**Cricetulus griseus I79_018147 (Proteasome subunit alpha type-6)**

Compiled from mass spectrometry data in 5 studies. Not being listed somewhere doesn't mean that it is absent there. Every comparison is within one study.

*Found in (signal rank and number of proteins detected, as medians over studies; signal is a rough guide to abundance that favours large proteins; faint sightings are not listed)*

- CHO-K1 cells [no. 1300 of 4400 (3 studies, 900 to 1700)]
- CHO-K1GS cells [no. 3000 of 4700 (1 study)]

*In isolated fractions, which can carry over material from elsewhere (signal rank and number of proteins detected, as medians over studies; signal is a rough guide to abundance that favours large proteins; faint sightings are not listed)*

- CHO cells, culture medium [no. 390 of 1400 (1 study)]
- CHO cells, subcellular fractions pooled [no. 790 of 4600 (1 study)]